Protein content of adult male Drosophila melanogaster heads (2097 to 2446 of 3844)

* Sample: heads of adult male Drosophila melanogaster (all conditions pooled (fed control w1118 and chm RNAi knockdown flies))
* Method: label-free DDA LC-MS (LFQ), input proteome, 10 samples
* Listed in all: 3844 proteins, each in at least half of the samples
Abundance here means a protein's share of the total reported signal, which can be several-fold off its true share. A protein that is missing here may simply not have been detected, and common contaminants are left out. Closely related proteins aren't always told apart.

Protein disabled (Dab): 30 ppm; GEO08281p1 (Dmel\CG8066): 30 ppm; Transmembrane GTPase Marf (Marf): 30 ppm; Aspartyl-tRNA synthetase, mitochondrial, isoform A (AspRS-m): 30 ppm; Serine protease 7 (Sp7): 30 ppm; Protein obstructor-E (obst-E): 30 ppm; CG1600-PA (Drat): 30 ppm; Signal peptidase complex catalytic subunit SEC11 (twr): 30 ppm; BM-40 (SPARC): 30 ppm; Transcription elongation factor SPT5 (Spt5): 29 ppm.
Adrenodoxin-like protein 2, mitochondrial (Fdx2): 29 ppm; Protein disulfide-isomerase A6 homolog (CaBP1): 29 ppm; Cytosolic Fe-S cluster assembly factor Nubp1 homolog (Nubp1): 29 ppm; Tumor suppressor protein 101 (TSG101): 29 ppm; Loss of visual transmission (lovit): 29 ppm; GH09380p1 (Dmel\CG42376): 29 ppm; GH05377p (Dmel\CG2246): 29 ppm; GH07253p (stops): 29 ppm; Uncharacterized protein, isoform B (Dmel\CG6908): 29 ppm; Alkaline phosphatase 4 (Alp4): 29 ppm.
Ccp84Ae (Ccp84Ae): 29 ppm; Metabotropic GABA-B receptor subtype 2, isoform A (GABA-B-R2): 29 ppm; Negative elongation factor A (Nelf-A): 29 ppm; histidine--tRNA ligase (HisRS): 29 ppm; Glycerate kinase (Glyctk): 29 ppm; Menin 1, isoform A (Mnn1): 29 ppm; BcDNA.GH03016 (Rh50): 29 ppm; FI03680p (Dmel\CG8128): 29 ppm; Troponin C-akin-1 protein (Tina-1): 29 ppm; Uncharacterized protein, isoform D (CG32410): 29 ppm.
Purple acid phosphatase (Dmel\CG1637): 29 ppm; RNA helicase (mahe): 29 ppm; HemK methyltransferase 1, isoform A (HemK1): 29 ppm; Unc-13, isoform B (unc-13): 29 ppm; Adenine phosphoribosyltransferase (Aprt): 29 ppm; Protein sarah (sra): 29 ppm; RH45712p (dokb): 29 ppm; 1-acylglycerol-3-phosphate O-acyltransferase ABHD5 (puml): 29 ppm; Splicing factor U2AF 50 kDa subunit (U2af50): 29 ppm; GH06388p (gh18008): 29 ppm.
Uncharacterized protein, isoform G (CG6448): 29 ppm; Methionine aminopeptidase (MAP1A): 29 ppm; Ubiquitin-like protein 5 (ubl): 29 ppm; ER membrane protein complex subunit 2 (EMC2B): 28 ppm; Galectin (galectin): 28 ppm; Endoribonuclease Dcr-2 (Dcr-2): 28 ppm; Nuclear migration protein nudC (nudC): 28 ppm; Dorsal interacting protein 4 (lwr): 28 ppm; Protein Rae1 (Rae1): 28 ppm; BcDNA.GH02976 (obst-B): 28 ppm.
Cytoplasmic phosphatidylinositol transfer protein 1 (rdgBbeta): 28 ppm; S-adenosylmethionine synthase (Sams): 28 ppm; Peptidyl-alpha-hydroxyglycine alpha-amidating lyase 2 (Pal2): 28 ppm; HMG-coA reductase degradation 3, isoform A (Hrd3): 28 ppm; Glycylpeptide N-tetradecanoyltransferase (Nmt): 28 ppm; Serine/threonine-protein kinase tricornered (trc): 28 ppm; Heat shock factor-binding protein 1 (BcDNA:RE36920): 28 ppm; Putative inorganic phosphate cotransporter (Dmel\CG15096): 28 ppm; Cytochrome P450 4e2 (Cyp4e2): 28 ppm; LD31235p (TORIP): 28 ppm.
Novel acetylcholine receptor chaperone (BEST:CK00246): 28 ppm; Serine/threonine-protein kinase Genghis Khan (gek): 28 ppm; CIN85 and CD2AP related, isoform J (cindr): 28 ppm; Protein SET (Set): 28 ppm; GTPase-activating protein skywalker (sky): 28 ppm; High affinity cAMP-specific and IBMX-insensitive 3',5'-cyclic phosphodiesterase 8 (Pde8): 27 ppm; IP09473p (Dmel\CG14259): 27 ppm; Alpha-Esterase-5, isoform B (alpha-Est5): 27 ppm; GH07821p (mRpS22): 27 ppm; AT02057p (Sgip1): 27 ppm.
phosphorylase kinase (PhKgamma): 27 ppm; Serine protease inhibitor 77Ba (Spn77Ba): 27 ppm; FI22513p1 (Pdpr): 27 ppm; FI17342p1 (Dmel\CG16772): 27 ppm; Golgi complex-localized glycoprotein 1, isoform A (Glg1): 27 ppm; Membrane-bound acylglycerophosphatidylinositol O-acyltransferase frj (frj): 27 ppm; Uncharacterized protein, isoform E (CG7397): 27 ppm; Thioredoxin reductase-like selenoprotein T homolog CG3887 (SelT): 27 ppm; Ran GTPase-activating protein (RanGAP): 27 ppm; EN protein binding protein (Msr-110): 27 ppm.
Probable cytochrome P450 305a1 (Cyp305a1): 27 ppm; Uncharacterized protein CG3556 (CG3556): 27 ppm; U6 snRNA-associated Sm-like protein LSm2 (Dmel\CG10418): 27 ppm; Venom dipeptidyl peptidase 4 (ome): 27 ppm; IP04187p (witty): 27 ppm; FI23714p1 (Nrd1): 27 ppm; Spondin-1 (Dmel\CG17739): 27 ppm; GH14561p (Vps24): 27 ppm; Oxysterol-binding protein (Dmel\CG1513): 27 ppm; Autophagy-related 18a, isoform D (Atg18a): 27 ppm.
Protein clueless (clu): 27 ppm; protein-serine/threonine phosphatase (PpD3): 26 ppm; Centrosome-associated zinc finger protein Cp190 (Cp190): 26 ppm; LD33094p (Liprin-alpha): 26 ppm; Small nuclear ribonucleoprotein-associated protein B (SmB): 26 ppm; Nuclear pore complex protein Nup154 (Nup154): 26 ppm; Rho GTPase-activating protein 68F (RhoGAP68F): 26 ppm; Aldose 1-epimerase (Dmel\CG10467): 26 ppm; LD42267p (Dmel\CG10211): 26 ppm; RH26533p (Dmel\CG31769): 26 ppm.
Tubulin-specific chaperone A (Dmel\CG1890): 26 ppm; Protein real-time (retm): 26 ppm; Translocation protein 1, isoform D (Trp1): 26 ppm; RE23139p1 (CG32920): 26 ppm; NFU1 iron-sulfur cluster scaffold homolog, mitochondrial (CG32500): 26 ppm; Transcription elongation factor S-II (TfIIS): 26 ppm; Reticulocalbin-3 (CG9112): 26 ppm; GEO13361p1 (SLIRP1): 26 ppm; FXNA-like protease (CG11961-PA): 26 ppm; G protein-coupled receptor kinase 2 (Gprk2): 26 ppm.
LD02709p (Map60): 26 ppm; Trimethyllysine dioxygenase, mitochondrial (Dmel\CG4335): 26 ppm; Apoptosis-linked gene-2 (Alg-2): 26 ppm; Putative inactive tyrosine-protein kinase Wsck (Wsck): 26 ppm; Inhibitor-2 (I-2): 26 ppm; GEO08323p1 (Dmel\CG31676): 26 ppm; Mothers against decapentaplegic homolog (Med): 26 ppm; Piezo-type mechanosensitive ion channel component (Piezo): 26 ppm; ATP-dependent (S)-NAD(P)H-hydrate dehydratase (Naxd): 26 ppm; Probable beta-hexosaminidase fdl (fdl): 26 ppm.
Eukaryotic translation initiation factor 5B, isoform B (eIF5B): 26 ppm; GH08048p (Dmel\CG1774): 26 ppm; Eukaryotic translation initiation factor 4E transporter (4E-T): 26 ppm; Numb-associated kinase, isoform A (Nak): 26 ppm; Aldose 1-epimerase (CG12562): 26 ppm; Mitochondrial import receptor subunit TOM22 homolog (mge): 26 ppm; NADH:ubiquinone oxidoreductase subunit V3 (NdufV3): 26 ppm; Dipeptidase C, isoform A (Dip-C): 26 ppm; GH05812p (qkr58E-1): 26 ppm; COP9 signalosome complex subunit 3 (CSN3): 26 ppm.
Phosphomannomutase (Pmm2): 26 ppm; cGMP-specific 3',5'-cyclic phosphodiesterase (Pde6): 26 ppm; H/ACA ribonucleoprotein complex subunit 1 (Gar1): 25 ppm; Stromal interaction molecule homolog (Stim): 25 ppm; Deoxyribonuclease II (DNaseII): 25 ppm; LD45836p (Vps37B): 25 ppm; Protein PDF (Pdf): 25 ppm; Endoplasmic reticulum transmembrane protein (Dmel\CG13887): 25 ppm; Sulfhydryl oxidase (Qsox1): 25 ppm; Tyrosine-protein phosphatase 69D (Ptp69D): 25 ppm.
Caseinolytic protease chaperone subunit, isoform A (ClpX): 25 ppm; Potassium voltage-gated channel protein Shal (Shal): 25 ppm; Isovaleryl-CoA dehydrogenase, mitochondrial (Ivd): 25 ppm; Sorting nexin-3 (Snx3): 25 ppm; AT17867p (Mtl): 25 ppm; Serine/arginine-rich splicing factor x16 (x16): 25 ppm; GH09530p (Mnr): 25 ppm; Ethanol sensitive with low memory, isoform A (elm): 25 ppm; Inositol hexakisphosphate and diphosphoinositol-pentakisphosphate kinase (l(1)G0196): 25 ppm; phosphatidylinositol-3,5-bisphosphate 3-phosphatase (Mtmr6): 25 ppm.
Nucleolar protein 56 (Nop56): 25 ppm; Lissencephaly-1 homolog (Lis-1): 25 ppm; Tetraspanin (Tsp42Ea): 25 ppm; IP12392p (Dmel\CG31436): 25 ppm; Reactive oxygen species modulator 1 (Dmel\CG6878): 25 ppm; PAT complex subunit CCDC47 (Dmel\CG17593): 25 ppm; Smallish, isoform P (smash): 25 ppm; LD23667p (Syx7): 25 ppm; Rho kinase, isoform C (Rok): 25 ppm; MIP06432p1 (Dmel\CG34325): 25 ppm.
Pupal cuticle protein (Pcp): 25 ppm; LD01461p (CG17014): 25 ppm; FI01556p (CT37177): 24 ppm; Putative OPA3-like protein CG13603 (CG13601): 24 ppm; Transient-receptor-potential-like protein (trpl): 24 ppm; Uncharacterized protein, isoform C (anon-EST:Posey268): 24 ppm; CLIP-associating protein (chb): 24 ppm; Vacuolar protein sorting-associated protein 33A (car): 24 ppm; MFS domain-containing protein (Dmel\CG31103): 24 ppm; LD03592p (Snap29): 24 ppm.
Protein pellino (Pli): 24 ppm; Protein Pixie (pix): 24 ppm; Nazgul, isoform A (naz): 24 ppm; Spermathreecae, isoform D (Dmel\CG7956): 24 ppm; Uncharacterized protein, isoform B (Dmel\CG12531): 24 ppm; Uncharacterized protein, isoform B (anon-EST:Posey66): 24 ppm; Peroxisomal membrane protein 70 kDa, isoform C (Pmp70): 24 ppm; ATP-dependent RNA helicase DHX15 homolog (Dhx15): 24 ppm; Licorne (lic): 24 ppm; RE45066p (Dmel\CG9896): 24 ppm.
Splicing factor 3A subunit 1 (Sf3a1): 24 ppm; Coiled-coil-helix-coiled-coil-helix domain containing 2, isoform A (Chchd2): 24 ppm; Uncharacterized protein, isoform B (CT39634): 24 ppm; IP13321p (Dmel\CG15784): 24 ppm; Flavin-containing monooxygenase (Fmo-2): 24 ppm; Ubiquitin-conjugating enzyme E2-22 kDa (Ubc4): 24 ppm; Reticulocalbin-3 (scf): 24 ppm; FI07217p (Dmel\CG16787): 24 ppm; Calcineurin subunit B type 2 (CanB2/CanB): 24 ppm; Tryptophan--tRNA ligase, cytoplasmic (TrpRS): 24 ppm.
Uncharacterized protein, isoform A (Dmel\CG44245): 24 ppm; Transport and Golgi organization protein 11 (Tango11): 24 ppm; GH10454p (Dmel\CG10562): 24 ppm; Cytochrome c heme lyase (Cchl): 24 ppm; Wurmchen 2, isoform A (Dmel\CG43781): 24 ppm; RE58433p (Creld): 24 ppm; ADP-ribose glycohydrolase OARD1 (CG10167): 24 ppm; Holocarboxylase synthetase, isoform B (Hcs): 24 ppm; Uncharacterized protein (BcDNA:GH01560): 24 ppm; Eukaryotic translation initiation factor 5 (eIF5): 24 ppm.
Ubiquitin carboxyl-terminal hydrolase 30 homolog (Usp30): 24 ppm; Lipase (Lip4): 23 ppm; Peroxiredoxin 6005 (Prx6005): 23 ppm; Ubiquinone biosynthesis protein COQ9, mitochondrial (Coq9): 23 ppm; Diuretic hormone 44, isoform A (Dh44): 23 ppm; FXNA-like protease (Dmel\CG10062): 23 ppm; GEO02312p1 (Dmel\CG13841): 23 ppm; Nuclear pore complex protein Nup107 (Nup107): 23 ppm; Neuroendocrine protein 7B2 (7B2): 23 ppm; CG9893 protein (DCTN3-p24): 23 ppm.
Protein lethal(2)essential for life (l(2)efl): 23 ppm; IP01061p (BEST:GH12586): 23 ppm; UPAR/Ly6 domain-containing protein twit (twit): 23 ppm; GH02816p (HL03644): 23 ppm; Fatty acyl-CoA reductase (CG18680): 23 ppm; H/ACA ribonucleoprotein complex subunit 3 (Nop10): 23 ppm; Mesencephalic astrocyte-derived neurotrophic factor homolog (Manf): 23 ppm; Secretory carrier-associated membrane protein (Scamp): 23 ppm; Eukaryotic translation initiation factor 3 subunit J (eIF3j): 23 ppm; Rab4 protein (Rab4): 23 ppm.
Uncharacterized protein, isoform E (anon-EST:fe1H12): 23 ppm; Uncharacterized protein, isoform F (CT33918): 23 ppm; Serine protease inhibitor 27A (Spn27A): 23 ppm; Canopy b (CNPYb): 23 ppm; glycerol kinase (Dmel\CG8298): 23 ppm; Antdh (antdh): 23 ppm; Cuticular protein 49Ab (Cpr49Ab): 23 ppm; Probable small nuclear ribonucleoprotein G (SNRPG): 23 ppm; Splicing factor U2af 38 kDa subunit (U2af38): 23 ppm; Houki (Hou): 23 ppm.
AT25567p (Dmel\CG6607): 23 ppm; IP18173p (Sec20): 23 ppm; Adrenodoxin-like protein 1, mitochondrial (Fdx1): 23 ppm; Chaperone Ric-8 (ric8a): 23 ppm; Sodium- and chloride-dependent GABA transporter ine (ine): 23 ppm; Ubiquitin carboxyl-terminal hydrolase MINDY-3 homolog (mindy3): 23 ppm; Dihydroorotate dehydrogenase (quinone), mitochondrial (Dhod): 23 ppm; RE04530p (FBgn0035318): 23 ppm; RE28359p (zyd): 23 ppm; FAM172 family protein homolog CG10038 (CG10038): 23 ppm.
Unconventional myosin ID (Myo31DF): 23 ppm; Activator protein 4 (crp): 22 ppm; phosphatidylinositol-3,5-bisphosphate 3-phosphatase (mtm): 22 ppm; Trio, isoform A (trio): 22 ppm; Ragulator complex protein LAMTOR3 homolog (Lamtor3): 22 ppm; GH11935p (Ostgamma): 22 ppm; RE28913p (anon2A5): 22 ppm; General vesicular transport factor p115 (p115): 22 ppm; Nuak1 ortholog, isoform A (Nuak1): 22 ppm; Ragulator complex protein LAMTOR1 (Lamtor1): 22 ppm.
Signal recognition particle protein 14 (Srp14): 22 ppm; Odorant-binding protein 56g, isoform A (Obp56g): 22 ppm; Cuticular protein 60D, isoform A (Cpr60D): 22 ppm; Venom dipeptidyl peptidase 4 (CG34326): 22 ppm; Vacuolar protein sorting-associated protein 28 homolog (Vps28): 22 ppm; Negative elongation factor B (NELF-B): 22 ppm; Haloacid dehalogenase-like hydrolase domain-containing protein 2 (15010468): 22 ppm; Large proline-rich protein BAG6 (clone 2.45): 22 ppm; Histone deacetylase (HDAC4): 22 ppm; Malignant T-cell-amplified sequence 1 homolog (MCTS1): 22 ppm.
RH15675p (Dmel\CG16713): 22 ppm; High mobility group protein DSP1 (Dsp1): 22 ppm; La-related protein 1 (larp): 22 ppm; Probable N-acetyltransferase san (san): 22 ppm; Bb in a boxcar, isoform E (bbc): 22 ppm; Trissin (Trissin): 22 ppm; Protein pegasus (peg): 22 ppm; Cuticular protein 97Ea, isoform B (Cpr97Ea): 22 ppm; Protein alan shepard (shep): 22 ppm; Ubiquitin-like protein NEDD8 (Nedd8): 22 ppm.
JNK-interacting protein 3 (syd): 21 ppm; Nedd8-conjugating enzyme UbcE2M (UbcE2M): 21 ppm; RE03989p (Dmel\CG6830): 21 ppm; Epoxide hydrolase (Jheh3): 21 ppm; Glutathione S transferase E7 (GstE7): 21 ppm; GNBP-like 3 (GNBP-like3): 21 ppm; GH10306p (Dmel\CG5577): 21 ppm; Phenoloxidase-activating factor 2 (Sph242): 21 ppm; Insulin-like peptide 2 (Ilp2): 21 ppm; CTP synthase (Ctps): 21 ppm.
Transmembrane protein 70 homolog, mitochondrial (Tmem70): 21 ppm; Peptidase S1 domain-containing protein (Dmel\CG6067): 21 ppm; GH14572p (Gbp2): 21 ppm; Cytoplasmic dynein 1 intermediate chain (sw): 21 ppm; Trafficking protein particle complex subunit 5 (Trs31): 21 ppm; DnaJ homolog, isoform A (DnaJ-H): 21 ppm; TEP1-F (Tep3): 21 ppm; Tyrosine aminotransferase (Dmel\CG1461): 21 ppm; Opsin Rh5 (Rh5): 21 ppm; Ensconsin, isoform G (ens): 21 ppm.
Dual specificity mitogen-activated protein kinase kinase dSOR1 (Dsor1): 21 ppm; GH08893p (Dmel\CG11790): 21 ppm; U6 snRNA-associated Sm-like protein LSm7 (LSm7): 21 ppm; FI18813p1 (Syt4): 21 ppm; RH64870p (Ucp4A): 21 ppm; Non-lysosomal glucosylceramidase (CG33090): 21 ppm; Starvin, isoform B (stv): 21 ppm; FI20035p1 (CG15303): 21 ppm; Calphotin (Cpn): 21 ppm; Catalytic subunit 3B of the oligosaccharyltransferase complex (Stt3B): 21 ppm.
Chloride channel protein (ClC-c): 21 ppm; Nuclear pore complex protein Nup58 (Nup58): 21 ppm; Uncharacterized protein, isoform A (DIGF-1): 21 ppm; Calcium load-activated calcium channel (anon-37B-2): 21 ppm; GPI mannosyltransferase 3 (PIG-B): 21 ppm; RE47284p (Dmel\CG2680): 21 ppm; Small ribosomal subunit protein mS29 (mRpS29): 21 ppm; IP05441p (Dmel\CG31937): 21 ppm; Probable alpha-aspartyl dipeptidase (CG2200): 21 ppm; Golgi phosphoprotein 3 homolog sauron (sau): 21 ppm.
Mitochondrial ribosomal protein L3 (mRpL3): 21 ppm; Arouser, isoform C (aru): 21 ppm; DNA-directed RNA polymerase II subunit RPB9 (Polr2I): 21 ppm; Signal recognition particle 54 kDa protein (Srp54k): 21 ppm; Heavy metal tolerance factor 1 (Hmt-1): 20 ppm; Dynein heavy chain at 16F (Dhc16F): 20 ppm; Ubiquitin-like modifier-activating enzyme 5 (Uba5): 20 ppm; LYR motif-containing protein 4 homolog (bcn92): 20 ppm; LD36051p (CG10057): 20 ppm; Sex-regulated protein janus-A (janA): 20 ppm.
Cuticular protein 47Ef, isoform C (Cpr47Ef): 20 ppm; Probable nucleoporin Nup54 (Nup54): 20 ppm; SD17025p (Dmel\CG7632): 20 ppm; GEO07746p1 (Pfdn1): 20 ppm; Probable prefoldin subunit 6 (Pfdn6): 20 ppm; 2-oxoisovalerate dehydrogenase subunit alpha (Dmel\CG8199): 20 ppm; Carboxylic ester hydrolase (alpha-Est8): 20 ppm; Serine/threonine-protein phosphatase 2A activator (Ptpa): 20 ppm; LD32469p (SC35): 20 ppm; EG:152A3.3 protein (EG:152A3.3): 20 ppm.
Kugelkern, isoform A (kuk): 20 ppm; FI07245p (Vmat): 20 ppm; Uncharacterized protein, isoform D (CG34239): 20 ppm; Otefin (Ote): 20 ppm; Transmembrane protein 192 (Dmel\CG7523): 20 ppm; GM01152p (Dmel\CG3040): 20 ppm; Glucose transporter type 1 (Glut1): 20 ppm; Homogentisate 1,2-dioxygenase (Hgd): 20 ppm; WD repeat-containing protein 26 homolog (CG7611): 20 ppm; CENP-ana, isoform B (cana): 20 ppm.
Double hit, isoform C (Dhit): 20 ppm; Proteasome inhibitor PI31 subunit (PI31): 20 ppm; Ubiquinone biosynthesis monooxygenase COQ6, mitochondrial (Coq6): 20 ppm; Density-regulated protein homolog (DENR): 20 ppm; Xanthine dehydrogenase (ry): 20 ppm; Neprilysin-like 5 (Nepl5): 20 ppm; Probable tRNA N6-adenosine threonylcarbamoyltransferase (Tcs3): 20 ppm; GH08896p (Dmel\CG12024): 20 ppm; GDI interacting protein 3, isoform B (Gint3): 20 ppm; LD33695p (pins): 20 ppm.